Title: trpC, Indole-3-glycerol phosphate synthase in Staphylococcus aureus [Q2FYR6]

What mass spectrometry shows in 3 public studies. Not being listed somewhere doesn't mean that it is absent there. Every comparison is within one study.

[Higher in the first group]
Staphylococcus aureus NCTC8325 cultures in Mueller-Hinton broth; stationary phase vs exponential phase: 30× (n=4)
Staphylococcus aureus USA300 Lac (JE2) cells; 6 µM L15 (5 h) vs DMSO: 1.6× (n=4)

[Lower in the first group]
Staphylococcus aureus USA300 JE2 strains grown in Mueller-Hinton broth; monensin-resistant mutant 1 vs susceptible parent strain: 2× (n=2)
Staphylococcus aureus USA300 JE2 strains grown in Mueller-Hinton broth; monensin-resistant mutant 2 vs susceptible parent strain: 1.6× (n=2)
Staphylococcus aureus USA300 JE2 strains grown in Mueller-Hinton broth; monensin-resistant mutant 3 vs susceptible parent strain: 5× (n=2)
Staphylococcus aureus USA300 JE2 strains grown in Mueller-Hinton broth; monensin-resistant mutant 4 vs susceptible parent strain: 3.7× (n=2)